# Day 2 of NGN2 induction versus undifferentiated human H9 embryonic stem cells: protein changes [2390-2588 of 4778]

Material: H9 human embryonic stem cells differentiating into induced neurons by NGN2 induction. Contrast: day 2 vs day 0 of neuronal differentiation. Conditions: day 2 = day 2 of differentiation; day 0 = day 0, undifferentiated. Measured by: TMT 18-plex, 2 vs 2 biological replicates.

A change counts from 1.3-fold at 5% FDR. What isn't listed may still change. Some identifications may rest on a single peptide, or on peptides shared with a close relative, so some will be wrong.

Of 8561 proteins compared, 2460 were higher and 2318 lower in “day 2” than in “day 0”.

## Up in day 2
HMGB2 High mobility group protein B2 [P26583] | 1.8x, 2/2 agree, q=4e-06
MFSD4B Sodium-dependent glucose transporter 1 [Q5TF39] | 1.8x, 2/2 agree, q=6e-05
UGGT2 UDP-glucose:glycoprotein glucosyltransferase 2 [Q9NYU1] | 1.8x, 2/2 agree, q=3e-06
TDRD7 Tudor domain-containing protein 7 [Q8NHU6] | 1.8x, 2/2 agree, q=0.0001
CD47 Leukocyte surface antigen CD47 [Q08722] | 1.8x, 2/2 agree, q=9e-06
RAB4A Ras-related protein Rab-4A [P20338] | 1.8x, 2/2 agree, q=0.0005
ZNF641 Zinc finger protein 641 [Q96N77] | 1.8x, 2/2 agree, q=0.0006
ERP44 Endoplasmic reticulum resident protein 44 [Q9BS26] | 1.8x, 2/2 agree, q=5e-06
MIB2 E3 ubiquitin-protein ligase MIB2 [Q96AX9] | 1.8x, 2/2 agree, q=0.0002
HIC2 Hypermethylated in cancer 2 protein [Q96JB3] | 1.8x, 2/2 agree, q=2e-05
PCDHGC3 Protocadherin gamma-C3 [Q9UN70] | 1.8x, 2/2 agree, q=1e-05
RAB11FIP2 Rab11 family-interacting protein 2 [Q7L804] | 1.8x, 2/2 agree, q=1e-05
NHLRC2 NHL repeat-containing protein 2 [Q8NBF2] | 1.8x, 2/2 agree, q=8e-05
CPVL Probable serine carboxypeptidase CPVL [Q9H3G5] | 1.8x, 2/2 agree, q=4e-06
TCEAL1 Transcription elongation factor A protein-like 1 [Q15170] | 1.8x, 2/2 agree, q=0.0007
BLMH Bleomycin hydrolase [Q13867] | 1.8x, 2/2 agree, q=4e-06
PPFIA3 Liprin-alpha-3 [O75145] | 1.8x, 2/2 agree, q=8e-06
HINT2 Adenosine 5'-monophosphoramidase HINT2 [Q9BX68] | 1.8x, 2/2 agree, q=9e-05
MVK Mevalonate kinase [Q03426] | 1.8x, 2/2 agree, q=4e-06
CMTM8 CKLF-like MARVEL transmembrane domain-containing protein 8 [Q8IZV2] | 1.8x, 2/2 agree, q=0.006
TBC1D24 TBC1 domain family member 24 [Q9ULP9] | 1.8x, 2/2 agree, q=4e-06
VPS39 Vam6/Vps39-like protein [Q96JC1] | 1.8x, 2/2 agree, q=4e-06
WDR11 WD repeat-containing protein 11 [Q9BZH6] | 1.8x, 2/2 agree, q=4e-06
SLC35B4 Nucleotide sugar transporter SLC35B4 [Q969S0] | 1.8x, 2/2 agree, q=0.003
WIPI1 WD repeat domain phosphoinositide-interacting protein 1 [Q5MNZ9] | 1.8x, 2/2 agree, q=0.002
ITGA1 Integrin alpha-1 [P56199] | 1.8x, 2/2 agree, q=5e-06
NIPA2 Magnesium transporter NIPA2 [Q8N8Q9] | 1.8x, 2/2 agree, q=0.002
PRCP Lysosomal Pro-X carboxypeptidase [P42785] | 1.8x, 2/2 agree, q=4e-06
STAT2 Signal transducer and activator of transcription 2 [P52630] | 1.8x, 2/2 agree, q=3e-05
ZDHHC18 Palmitoyltransferase ZDHHC18 [Q9NUE0] | 1.8x, 2/2 agree, q=0.0003
MAP2K4 Dual specificity mitogen-activated protein kinase kinase 4 [P45985] | 1.8x, 2/2 agree, q=2e-05
KAT14 Cysteine-rich protein 2-binding protein [Q9H8E8] | 1.8x, 2/2 agree, q=0.0002
MAPT Microtubule-associated protein tau [P10636] | 1.8x, 2/2 agree, q=0.0002
TCF3 Transcription factor E2-alpha [P15923] | 1.8x, 2/2 agree, q=4e-06
IDH3B Isocitrate dehydrogenase [NAD] subunit beta, mitochondrial [O43837] | 1.8x, 2/2 agree, q=3e-05
TOR1AIP2 Torsin-1A-interacting protein 2 [Q8NFQ8] | 1.8x, 2/2 agree, q=3e-05
AIMP2 Aminoacyl tRNA synthase complex-interacting multifunctional protein 2 [Q13155] | 1.8x, 2/2 agree, q=4e-05
WIPI2 WD repeat domain phosphoinositide-interacting protein 2 [Q9Y4P8] | 1.8x, 2/2 agree, q=0.0001
AKR1A1 Aldo-keto reductase family 1 member A1 [P14550] | 1.8x, 2/2 agree, q=2e-05
UVRAG UV radiation resistance-associated gene protein [Q9P2Y5] | 1.8x, 2/2 agree, q=0.0002
KICS2 KICSTOR subunit 2 [Q96MD2] | 1.8x, 2/2 agree, q=0.02
BMP2K BMP-2-inducible protein kinase [Q9NSY1] | 1.8x, 2/2 agree, q=2e-05
UBAC2 Ubiquitin-associated domain-containing protein 2 [Q8NBM4] | 1.8x, 2/2 agree, q=6e-05
USP20 Ubiquitin carboxyl-terminal hydrolase 20 [Q9Y2K6] | 1.8x, 2/2 agree, q=0.0005
ZSWIM8 Zinc finger SWIM domain-containing protein 8 [A7E2V4] | 1.8x, 2/2 agree, q=7e-06
SRSF12 Serine/arginine-rich splicing factor 12 [Q8WXF0] | 1.8x, 2/2 agree, q=6e-05
TNIP1 TNFAIP3-interacting protein 1 [Q15025] | 1.8x, 2/2 agree, q=5e-05
KIF21B Kinesin-like protein KIF21B [O75037] | 1.8x, 2/2 agree, q=5e-06
NLGN1 Neuroligin-1 [Q8N2Q7] | 1.8x, 2/2 agree, q=6e-05
EPDR1 Mammalian ependymin-related protein 1 [Q9UM22] | 1.8x, 2/2 agree, q=0.0006
CHCHD4 Mitochondrial intermembrane space import and assembly protein 40 [Q8N4Q1] | 1.8x, 2/2 agree, q=0.0003
TBCEL Tubulin-specific chaperone cofactor E-like protein [Q5QJ74] | 1.8x, 2/2 agree, q=0.0001
BIN3 Bridging integrator 3 [Q9NQY0] | 1.8x, 2/2 agree, q=7e-05
ITSN2 Intersectin-2 [Q9NZM3] | 1.8x, 2/2 agree, q=2e-05
CD63 CD63 antigen [P08962] | 1.8x, 2/2 agree, q=0.0002
DYM Dymeclin [Q7RTS9] | 1.8x, 2/2 agree, q=0.0001
FKBP7 Peptidyl-prolyl cis-trans isomerase FKBP7 [Q9Y680] | 1.8x, 2/2 agree, q=6e-05
BPNT1 3'(2'),5'-bisphosphate nucleotidase 1 [O95861] | 1.8x, 2/2 agree, q=4e-06
SLC25A39 Mitochondrial glutathione transporter SLC25A39 [Q9BZJ4] | 1.7x, 2/2 agree, q=0.0006
CEBPG CCAAT/enhancer-binding protein gamma [P53567] | 1.7x, 2/2 agree, q=0.001
PDP1 [Pyruvate dehydrogenase [acetyl-transferring]]-phosphatase 1, mitochondrial [Q9P0J1] | 1.7x, 2/2 agree, q=4e-06
RAP1GDS1 Rap1 GTPase-GDP dissociation stimulator 1 [P52306] | 1.7x, 2/2 agree, q=5e-06
CACNA1H Voltage-dependent T-type calcium channel subunit alpha-1H [O95180] | 1.7x, 2/2 agree, q=0.0005
ESD S-formylglutathione hydrolase [P10768] | 1.7x, 2/2 agree, q=4e-06
APPBP2 Amyloid protein-binding protein 2 [Q92624] | 1.7x, 2/2 agree, q=0.001
EIF4E3 Eukaryotic translation initiation factor 4E type 3 [Q8N5X7] | 1.7x, 2/2 agree, q=0.0003
PRKAR2B cAMP-dependent protein kinase type II-beta regulatory subunit [P31323] | 1.7x, 2/2 agree, q=4e-06
CUL5 Cullin-5 [Q93034] | 1.7x, 2/2 agree, q=4e-06
CRYZL1 Quinone oxidoreductase-like protein 1 [O95825] | 1.7x, 2/2 agree, q=2e-05
COQ7 NADPH-dependent 3-demethoxyubiquinone 3-hydroxylase, mitochondrial [Q99807] | 1.7x, 2/2 agree, q=1e-05
PTPDC1 Protein tyrosine phosphatase domain-containing protein 1 [A2A3K4] | 1.7x, 2/2 agree, q=0.0001
PTPRS Receptor-type tyrosine-protein phosphatase S [Q13332] | 1.7x, 2/2 agree, q=9e-05
SYK Tyrosine-protein kinase SYK [P43405] | 1.7x, 2/2 agree, q=6e-05
ZFYVE27 Protrudin [Q5T4F4] | 1.7x, 2/2 agree, q=8e-06
DENND1B DENN domain-containing protein 1B [Q6P3S1] | 1.7x, 2/2 agree, q=0.004
GUSB Beta-glucuronidase [P08236] | 1.7x, 2/2 agree, q=1e-05
ALG3 Dol-P-Man:Man(5)GlcNAc(2)-PP-Dol alpha-1,3-mannosyltransferase [Q92685] | 1.7x, 2/2 agree, q=6e-05
FRRS1 Ferric-chelate reductase 1 [Q6ZNA5] | 1.7x, 2/2 agree, q=0.0006
TSC22D2 TSC22 domain family protein 2 [O75157] | 1.7x, 2/2 agree, q=0.001
PIGQ Phosphatidylinositol N-acetylglucosaminyltransferase subunit Q [Q9BRB3] | 1.7x, 2/2 agree, q=0.0001
IL17RA Interleukin-17 receptor A [Q96F46] | 1.7x, 2/2 agree, q=0.002
NEDD4 E3 ubiquitin-protein ligase NEDD4 [P46934] | 1.7x, 2/2 agree, q=5e-06
PPP6C Serine/threonine-protein phosphatase 6 catalytic subunit [O00743] | 1.7x, 2/2 agree, q=5e-05
SPPL2A Signal peptide peptidase-like 2A [Q8TCT8] | 1.7x, 2/2 agree, q=0.0007
SELENOO Protein adenylyltransferase SelO, mitochondrial [Q9BVL4] | 1.7x, 2/2 agree, q=5e-06
ABCA7 Phospholipid-transporting ATPase ABCA7 [Q8IZY2] | 1.7x, 2/2 agree, q=7e-05
FARP1 FERM, ARHGEF and pleckstrin domain-containing protein 1 [Q9Y4F1] | 1.7x, 2/2 agree, q=5e-06
CD9 CD9 antigen [P21926] | 1.7x, 2/2 agree, q=5e-06
STK38 Serine/threonine-protein kinase 38 [Q15208] | 1.7x, 2/2 agree, q=5e-06
EML1 Echinoderm microtubule-associated protein-like 1 [O00423] | 1.7x, 2/2 agree, q=5e-06
NCSTN Nicastrin [Q92542] | 1.7x, 2/2 agree, q=2e-05
TMEM70 Transmembrane protein 70, mitochondrial [Q9BUB7] | 1.7x, 2/2 agree, q=2e-05
GPR107 Protein GPR107 [Q5VW38] | 1.7x, 2/2 agree, q=5e-06
NUCB1 Nucleobindin-1 [Q02818] | 1.7x, 2/2 agree, q=3e-05
CYRIB CYFIP-related Rac1 interactor B [Q9NUQ9] | 1.7x, 2/2 agree, q=8e-06
HEPH Hephaestin [Q9BQS7] | 1.7x, 2/2 agree, q=9e-06
FN3KRP Ketosamine-3-kinase [Q9HA64] | 1.7x, 2/2 agree, q=5e-06
EIF3J Eukaryotic translation initiation factor 3 subunit J [O75822] | 1.7x, 2/2 agree, q=0.002
PHYKPL 5-phosphohydroxy-L-lysine phospho-lyase [Q8IUZ5] | 1.7x, 2/2 agree, q=1e-05

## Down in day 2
SLFN13 Schlafen family member 13 [Q68D06] | 1.6x, 2/2 agree, q=7e-05
ZNF292 Zinc finger protein 292 [O60281] | 1.6x, 2/2 agree, q=2e-05
ZNF219 Zinc finger protein 219 [Q9P2Y4] | 1.6x, 2/2 agree, q=4e-05
DAG1 Dystroglycan 1 [Q14118] | 1.6x, 2/2 agree, q=8e-06
TNS3 Tensin-3 [Q68CZ2] | 1.6x, 2/2 agree, q=0.0003
NOL12 Nucleolar protein 12 [Q9UGY1] | 1.6x, 2/2 agree, q=8e-06
IMP3 U3 small nucleolar ribonucleoprotein protein IMP3 [Q9NV31] | 1.6x, 2/2 agree, q=0.0004
AP3D1 AP-3 complex subunit delta-1 [O14617] | 1.6x, 2/2 agree, q=3e-05
ERCC2 General transcription and DNA repair factor IIH helicase subunit XPD [P18074] | 1.6x, 2/2 agree, q=0.0003
GPANK1 G patch domain and ankyrin repeat-containing protein 1 [O95872] | 1.6x, 2/2 agree, q=0.0009
AGO2 Protein argonaute-2 [Q9UKV8] | 1.6x, 2/2 agree, q=8e-06
ZNF646 Zinc finger protein 646 [O15015] | 1.6x, 2/2 agree, q=3e-05
PANK1 Pantothenate kinase 1 [Q8TE04] | 1.6x, 2/2 agree, q=3e-05
RSRC1 Serine/Arginine-related protein 53 [Q96IZ7] | 1.6x, 2/2 agree, q=9e-05
MSH6 DNA mismatch repair protein Msh6 [P52701] | 1.6x, 2/2 agree, q=8e-06
GLE1 mRNA export factor GLE1 [Q53GS7] | 1.6x, 2/2 agree, q=4e-05
RITA1 RBPJ-interacting and tubulin-associated protein 1 [Q96K30] | 1.6x, 2/2 agree, q=0.001
DDX28 Probable ATP-dependent RNA helicase DDX28 [Q9NUL7] | 1.6x, 2/2 agree, q=8e-06
RRAS2 Ras-related protein R-Ras2 [P62070] | 1.6x, 2/2 agree, q=8e-06
DHX37 Probable ATP-dependent RNA helicase DHX37 [Q8IY37] | 1.6x, 2/2 agree, q=8e-06
HECW1 E3 ubiquitin-protein ligase HECW1 [Q76N89] | 1.6x, 2/2 agree, q=1e-05
SPIN2B Spindlin-2B [Q9BPZ2] | 1.6x, 2/2 agree, q=1e-05
ATF7IP2 Activating transcription factor 7-interacting protein 2 [Q5U623] | 1.6x, 2/2 agree, q=0.003
GTPBP3 5-taurinomethyluridine-[tRNA] synthase subunit GTPB3, mitochondrial [Q969Y2] | 1.6x, 2/2 agree, q=4e-05
TRIM22 E3 ubiquitin-protein ligase TRIM22 [Q8IYM9] | 1.6x, 2/2 agree, q=6e-05
EXOSC4 Exosome complex component RRP41 [Q9NPD3] | 1.6x, 2/2 agree, q=9e-06
CDC14B Dual specificity protein phosphatase CDC14B [O60729] | 1.6x, 2/2 agree, q=0.004
ATG101 Autophagy-related protein 101 [Q9BSB4] | 1.6x, 2/2 agree, q=0.0002
EIF1AX Eukaryotic translation initiation factor 1A, X-chromosomal [P47813] | 1.6x, 2/2 agree, q=1e-05
RIPK2 Receptor-interacting serine/threonine-protein kinase 2 [O43353] | 1.6x, 2/2 agree, q=1e-05
GAPDH Glyceraldehyde-3-phosphate dehydrogenase [P04406] | 1.6x, 2/2 agree, q=9e-06
NOP53 Ribosome biogenesis protein NOP53 [Q9NZM5] | 1.6x, 2/2 agree, q=7e-05
FAM76B Protein FAM76B [Q5HYJ3] | 1.6x, 2/2 agree, q=0.004
ACACB Acetyl-CoA carboxylase 2 [O00763] | 1.6x, 2/2 agree, q=2e-05
BRD4 Bromodomain-containing protein 4 [O60885] | 1.6x, 2/2 agree, q=3e-05
PFKP ATP-dependent 6-phosphofructokinase, platelet type [Q01813] | 1.6x, 2/2 agree, q=9e-06
TRDMT1 tRNA (cytosine(38)-C(5))-methyltransferase [O14717] | 1.6x, 2/2 agree, q=9e-06
ZDHHC22 Palmitoyltransferase ZDHHC22 [Q8N966] | 1.6x, 2/2 agree, q=0.0001
NDEL1 Nuclear distribution protein nudE-like 1 [Q9GZM8] | 1.6x, 2/2 agree, q=0.0002
FABP7 Fatty acid-binding protein, brain [O15540] | 1.6x, 2/2 agree, q=8e-05
PCDHA8 Protocadherin alpha-8 [Q9Y5H6] | 1.6x, 2/2 agree, q=0.003
RPS14 Small ribosomal subunit protein uS11 [P62263] | 1.6x, 2/2 agree, q=9e-06
EEF1G Elongation factor 1-gamma [P26641] | 1.6x, 2/2 agree, q=9e-06
PRRC2C Protein PRRC2C [Q9Y520] | 1.6x, 2/2 agree, q=9e-06
DNA2 DNA replication ATP-dependent helicase/nuclease DNA2 [P51530] | 1.6x, 2/2 agree, q=9e-06
TYSND1 Peroxisomal leader peptide-processing protease [Q2T9J0] | 1.6x, 2/2 agree, q=0.0001
RPL7 Large ribosomal subunit protein uL30 [P18124] | 1.6x, 2/2 agree, q=7e-05
ARFGEF1 Brefeldin A-inhibited guanine nucleotide-exchange protein 1 [Q9Y6D6] | 1.6x, 2/2 agree, q=9e-06
SAFB2 Scaffold attachment factor B2 [Q14151] | 1.6x, 2/2 agree, q=9e-06
DVL2 Segment polarity protein dishevelled homolog DVL-2 [O14641] | 1.6x, 2/2 agree, q=2e-05
METAP2 Methionine aminopeptidase 2 [P50579] | 1.6x, 2/2 agree, q=9e-06
CWC22 Pre-mRNA-splicing factor CWC22 homolog [Q9HCG8] | 1.6x, 2/2 agree, q=2e-05
PBX3 Pre-B-cell leukemia transcription factor 3 [P40426] | 1.6x, 2/2 agree, q=1e-05
STAT6 Signal transducer and activator of transcription 6 [P42226] | 1.6x, 2/2 agree, q=3e-05
MNT Max-binding protein MNT [Q99583] | 1.6x, 2/2 agree, q=0.0001
EGFR Epidermal growth factor receptor [P00533] | 1.6x, 2/2 agree, q=3e-05
ALAS1 5-aminolevulinate synthase, non-specific, mitochondrial [P13196] | 1.6x, 2/2 agree, q=0.0002
ARHGAP39 Rho GTPase-activating protein 39 [Q9C0H5] | 1.6x, 2/2 agree, q=0.004
FOXO3 Forkhead box protein O3 [O43524] | 1.6x, 2/2 agree, q=0.0006
MRRF Ribosome-recycling factor, mitochondrial [Q96E11] | 1.6x, 2/2 agree, q=2e-05
ELAC2 Zinc phosphodiesterase ELAC protein 2 [Q9BQ52] | 1.6x, 2/2 agree, q=1e-05
DDX46 Probable ATP-dependent RNA helicase DDX46 [Q7L014] | 1.6x, 2/2 agree, q=9e-06
QRICH1 Transcriptional regulator QRICH1 [Q2TAL8] | 1.6x, 2/2 agree, q=2e-05
CTBP2 C-terminal-binding protein 2 [P56545] | 1.6x, 2/2 agree, q=2e-05
DDX10 Probable ATP-dependent RNA helicase DDX10 [Q13206] | 1.6x, 2/2 agree, q=9e-06
EIF2B4 Translation initiation factor eIF2B subunit delta [Q9UI10] | 1.6x, 2/2 agree, q=2e-05
RPL36A Large ribosomal subunit protein eL42 [P83881] | 1.6x, 2/2 agree, q=2e-05
CDC37L1 Hsp90 co-chaperone Cdc37-like 1 [Q7L3B6] | 1.6x, 2/2 agree, q=7e-05
WBP2 WW domain-binding protein 2 [Q969T9] | 1.6x, 2/2 agree, q=9e-06
BIRC6 Dual E2 ubiquitin-conjugating enzyme/E3 ubiquitin-protein ligase BIRC6 [Q9NR09] | 1.6x, 2/2 agree, q=9e-06
CAAP1 Caspase activity and apoptosis inhibitor 1 [Q9H8G2] | 1.6x, 2/2 agree, q=9e-06
PPIB Peptidyl-prolyl cis-trans isomerase B [P23284] | 1.6x, 2/2 agree, q=0.0001
HNRNPF Heterogeneous nuclear ribonucleoprotein F [P52597] | 1.6x, 2/2 agree, q=9e-06
SWI5 DNA repair protein SWI5 homolog [Q1ZZU3] | 1.6x, 2/2 agree, q=0.002
GATAD2A Transcriptional repressor p66-alpha [Q86YP4] | 1.6x, 2/2 agree, q=2e-05
NGRN Neugrin [Q9NPE2] | 1.6x, 2/2 agree, q=1e-05
AASS Alpha-aminoadipic semialdehyde synthase, mitochondrial [Q9UDR5] | 1.6x, 2/2 agree, q=1e-05
USP14 Ubiquitin carboxyl-terminal hydrolase 14 [P54578] | 1.6x, 2/2 agree, q=0.001
HACL1 2-hydroxyacyl-CoA lyase 1 [Q9UJ83] | 1.6x, 2/2 agree, q=2e-05
GFER FAD-linked sulfhydryl oxidase ALR [P55789] | 1.6x, 2/2 agree, q=0.002
TASP1 Threonine aspartase 1 [Q9H6P5] | 1.6x, 2/2 agree, q=3e-05
DZIP3 E3 ubiquitin-protein ligase DZIP3 [Q86Y13] | 1.6x, 2/2 agree, q=0.0003
ZFC3H1 Zinc finger C3H1 domain-containing protein [O60293] | 1.6x, 2/2 agree, q=1e-05
NCOR2 Nuclear receptor corepressor 2 [Q9Y618] | 1.6x, 2/2 agree, q=2e-05
RBL1 Retinoblastoma-like protein 1 [P28749] | 1.6x, 2/2 agree, q=1e-05
CHCHD2 Coiled-coil-helix-coiled-coil-helix domain-containing protein 2 [Q9Y6H1] | 1.6x, 2/2 agree, q=2e-05
ANK3 Ankyrin-3 [Q12955] | 1.6x, 2/2 agree, q=1e-05
SPTLC2 Serine palmitoyltransferase 2 [O15270] | 1.6x, 2/2 agree, q=1e-05
STAU2 Double-stranded RNA-binding protein Staufen homolog 2 [Q9NUL3] | 1.6x, 2/2 agree, q=1e-05
OXA1L Mitochondrial inner membrane protein OXA1L [Q15070] | 1.6x, 2/2 agree, q=1e-05
SQLE Squalene monooxygenase [Q14534] | 1.6x, 2/2 agree, q=1e-05
BYSL Bystin [Q13895] | 1.6x, 2/2 agree, q=4e-05
RPS5 Small ribosomal subunit protein uS7 [P46782] | 1.6x, 2/2 agree, q=1e-05
SREK1 Splicing regulatory glutamine/lysine-rich protein 1 [Q8WXA9] | 1.6x, 2/2 agree, q=0.007
ORMDL1 ORM1-like protein 1 [Q9P0S3] | 1.6x, 2/2 agree, q=1e-05
MRPS35 Small ribosomal subunit protein mS35 [P82673] | 1.6x, 2/2 agree, q=2e-05
METTL21A Protein N-lysine methyltransferase METTL21A [Q8WXB1] | 1.6x, 2/2 agree, q=0.001
PGRMC2 Membrane-associated progesterone receptor component 2 [O15173] | 1.6x, 2/2 agree, q=3e-05
PSME3 Proteasome activator complex subunit 3 [P61289] | 1.6x, 2/2 agree, q=1e-05
TAF5 Transcription initiation factor TFIID subunit 5 [Q15542] | 1.6x, 2/2 agree, q=2e-05